## gstm1.S (Glutathione S-transferase) in Xenopus laevis [Q7SZ23]

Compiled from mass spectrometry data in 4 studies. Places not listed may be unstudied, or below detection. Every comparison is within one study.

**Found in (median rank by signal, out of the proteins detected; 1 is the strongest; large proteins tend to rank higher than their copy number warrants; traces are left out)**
• oocytes	#25 of 5100 (1 study)
• animal cap blastomeres	#55 of 740 (1 study)
• D11 blastomere	#45 of 430 (1 study)
• blastomeres	#38 of 100 (1 study)

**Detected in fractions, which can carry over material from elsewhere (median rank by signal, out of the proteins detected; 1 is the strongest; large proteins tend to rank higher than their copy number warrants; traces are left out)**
• D11 blastomere, aspirated subcellular portion	#29 of 1200 (1 study)